Protein changes between early and late G1 in mouse activated CD8 T cells

Activated OT-1 CD8 T cells were fixed and sorted into two G1 populations using phosphorylation of the retinoblastoma protein (Rb). Cyclin-dependent kinases phosphorylate Rb to release E2F transcription factors and commit cells past the restriction point. Cells with low phospho-Rb include quiescent (G0) and early G1 cells, whereas cells with high phospho-Rb are in late G1 and committed to division.

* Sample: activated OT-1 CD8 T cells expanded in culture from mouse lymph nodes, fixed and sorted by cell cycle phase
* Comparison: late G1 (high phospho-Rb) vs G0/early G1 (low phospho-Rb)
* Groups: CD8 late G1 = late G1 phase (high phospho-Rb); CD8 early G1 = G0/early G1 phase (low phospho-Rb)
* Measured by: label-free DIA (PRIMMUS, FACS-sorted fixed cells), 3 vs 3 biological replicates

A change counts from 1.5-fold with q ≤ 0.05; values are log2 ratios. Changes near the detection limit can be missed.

Of 6636 proteins compared, 99 were higher and 59 lower in “CD8 late G1” than in “CD8 early G1”.

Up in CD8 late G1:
Gene	Log2 fold change	Same direction in	q
Tdh	+3.3	2/2	0.03
Fam111a	+2.6	3/3	0.0002
Rrm2	+2.5	3/3	2e-06
Pclaf	+2.4	3/3	1e-05
Ung	+2.1	3/3	0.0007
Dtl	+2.0	3/3	0.0004
Mcm10	+1.8	3/3	0.0005
Slbp	+1.7	3/3	0.0001
Hmmr	+1.7	3/3	0.008
Prr11	+1.6	3/3	0.0006
Clspn	+1.6	3/3	0.0003
Kif20a	+1.5	3/3	0.005
Gtse1	+1.4	3/3	0.0007
Pttg1	+1.4	3/3	0.005
Rmi2	+1.4	3/3	0.006
Kif11	+1.4	3/3	0.0003
Cdca5	+1.4	3/3	0.0004
E2f2	+1.3	3/3	0.001
Bard1	+1.3	3/3	0.0003
Tacc3	+1.3	3/3	0.0004
Prc1	+1.3	3/3	0.02
Tcf19	+1.3	3/3	0.003
Rnf168	+1.3	3/3	0.03
Arhgap11a	+1.2	3/3	0.0004
Tpx2	+1.2	3/3	0.0004
Kif22	+1.2	3/3	0.002
Nusap1	+1.2	3/3	0.0007
Spag5	+1.2	3/3	0.0003
Ect2	+1.2	3/3	0.005
Esco2	+1.2	3/3	0.001
Racgap1	+1.2	3/3	0.0009
Anln	+1.2	3/3	0.0007
Brca1	+1.1	3/3	0.005
Plk1	+1.1	3/3	0.002
Ndc80	+1.1	3/3	0.0003
Ckap2l	+1.1	3/3	0.006
Cdca7	+1.1	3/3	0.0006
Tk1	+1.1	3/3	0.003
Ube2s	+1.1	3/3	0.004
Uhrf1	+1.0	3/3	0.0004
Atad2	+1.0	3/3	0.0001
Usp1	+1.0	3/3	0.0003
Fbxo42	+1.0	3/3	0.007
Slc25a28	+1.0	3/3	0.02
Kpna2	+1.0	3/3	0.001
Cdca2	+1.0	3/3	0.0003
Diaph3	+1.0	3/3	0.003
Nuf2	+1.0	3/3	0.0003
Fignl1	+1.0	3/3	0.0009
Bub1b	+0.9	3/3	0.02
Fam83d	+0.9	3/3	0.03
Hjurp	+0.9	3/3	0.002
Ttk	+0.9	3/3	0.003
Cuedc2	+0.9	3/3	0.004
Tnrc6c	+0.9	3/3	0.02
Incenp	+0.9	3/3	0.0009
Dlgap5	+0.9	3/3	0.0003
Pkmyt1	+0.9	3/3	0.01
Kif23	+0.8	3/3	0.0004
Ckap2	+0.8	3/3	0.0009
Mad2l2	+0.8	3/3	0.02
Cep95	+0.8	3/3	0.04
Tcf3	+0.8	3/3	0.0007
Aurkb	+0.8	3/3	0.0003
Hmgcr	+0.8	3/3	0.001
Firrm	+0.8	3/3	0.02
Rad54l	+0.8	3/3	0.0003
Gpank1	+0.8	3/3	0.02
Blm	+0.8	3/3	0.002
Chek1	+0.7	3/3	0.0003
Donson	+0.7	3/3	0.004
Rad51	+0.7	3/3	0.0003
Timm17a	+0.7	3/3	0.005
Cdc45	+0.7	3/3	0.0006
Dna2	+0.7	3/3	0.003
Top2a	+0.7	3/3	0.002
Top3a	+0.7	3/3	0.05
Aurka	+0.7	3/3	0.02
Cbx6	+0.7	3/3	0.02
Espl1	+0.7	3/3	0.001
Cbx2	+0.7	3/3	0.02
Rad54b	+0.7	3/3	0.01
Polr3g	+0.7	3/3	0.02
Klf16	+0.6	3/3	0.0007
Ska2	+0.6	3/3	0.006
Hells	+0.6	3/3	0.002
Casp8ap2	+0.6	3/3	0.003
Mrfap1	+0.6	3/3	0.0006
Dck	+0.6	3/3	0.0004
Rad51ap1	+0.6	3/3	0.002
Birc5	+0.6	3/3	0.02
Asf1b	+0.6	3/3	0.0003
Mier3	+0.6	3/3	0.04
Npat	+0.6	3/3	0.005
Brip1	+0.6	3/3	0.008
Utp14b	+0.6	3/3	0.007
Chaf1b	+0.6	3/3	0.0009
Kif20b	+0.6	3/3	0.0004
Tcf12	+0.6	3/3	0.004

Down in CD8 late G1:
Symbol	Log2 fold change	Same direction in	q
Cdkn1b	-2.0	3/3	0.0007
Ccnd2	-1.8	3/3	0.003
Ctla4	-1.8	3/3	0.001
Rbl2	-1.6	3/3	0.002
Slfn5	-1.6	3/3	0.003
Cdkn1a	-1.5	3/3	0.0004
Marcks	-1.3	3/3	0.03
Stil	-1.3	3/3	0.02
Cdkn2a	-1.3	3/3	0.0003
Tdg	-1.3	3/3	0.0006
Cdkn2b	-1.2	3/3	0.001
Fzr1	-1.2	2/2	0.05
Calcoco1	-1.2	3/3	0.003
Bbc3	-1.1	3/3	0.0004
Cd80	-1.0	3/3	0.003
Dcxr	-1.0	3/3	0.006
Katnal1	-1.0	3/3	0.03
Tp53	-1.0	2/2	0.02
Anxa1	-1.0	3/3	0.002
Pdcd4	-1.0	3/3	0.0003
Fam20a	-0.9	3/3	0.04
Lpin1	-0.9	3/3	0.0004
Hemk1	-0.9	3/3	0.04
Zmat3	-0.9	3/3	0.005
Pdcd1	-0.8	3/3	0.003
Hsd17b11	-0.8	3/3	0.004
Pbxip1	-0.8	3/3	0.03
Fas	-0.8	3/3	0.02
Tmlhe	-0.8	2/2	0.009
Phlda3	-0.8	2/2	0.04
Cdt1	-0.8	3/3	0.002
Vsir	-0.8	3/3	0.0004
Ephx1	-0.8	3/3	0.006
Ifit1	-0.7	3/3	0.002
Dglucy	-0.7	3/3	0.005
Itm2c	-0.7	3/3	0.006
Cth	-0.7	3/3	0.01
Eif2ak3	-0.7	3/3	0.0007
Ndrg1	-0.7	3/3	0.002
Adam8	-0.7	3/3	0.001
Myadm	-0.7	3/3	0.04
Psrc1	-0.7	3/3	0.007
Pygl	-0.7	3/3	0.02
Bnip3l	-0.7	3/3	0.02
P4ha2	-0.7	3/3	0.04
Itgae	-0.7	3/3	0.03
Macrod1	-0.6	3/3	0.02
Acad8	-0.6	3/3	0.01
Qsox1	-0.6	3/3	0.005
Txnip	-0.6	3/3	0.003
Ppt1	-0.6	3/3	0.01
Pygm	-0.6	3/3	0.0009
Slc2a3	-0.6	3/3	0.0004
Nucks1	-0.6	3/3	0.02
Tnfrsf10b	-0.6	3/3	0.03
Akr1b7	-0.6	3/3	0.02
Lipe	-0.6	3/3	0.02
Ccnd3	-0.6	3/3	0.003
Il3ra	-0.6	3/3	0.03

Cells in late G1 have more E2F-driven replication and mitotic proteins, such as Rrm2, Mcm10, claspin, Dtl and E2F2. Cells with low phospho-Rb have more CDK inhibitors (p27, p21, p15 and ARF), the pocket protein p130 (Rbl2) and cyclin D2, consistent with a quiescent state. The low phospho-Rb fraction also has more of the checkpoint receptors CTLA-4 and PD-1 and of Fas, so non-cycling cells may also differ from cycling ones in activation state.